Chlorocebus sabaeus BAD (BCL2 associated agonist of cell death)

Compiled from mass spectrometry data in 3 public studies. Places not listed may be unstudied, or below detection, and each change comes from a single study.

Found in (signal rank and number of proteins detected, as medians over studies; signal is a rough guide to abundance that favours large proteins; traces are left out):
- COS-7 cells — no. 1700 of 7900 (1 study)
- Vero E6 cells (Chlorocebus sabaeus with Severe acute respiratory syndrome coronavirus 2) — no. 3300 of 5300 (2 studies, 2900 to 3800)
- Vero E6 cells — no. 3800 of 6100 (1 study)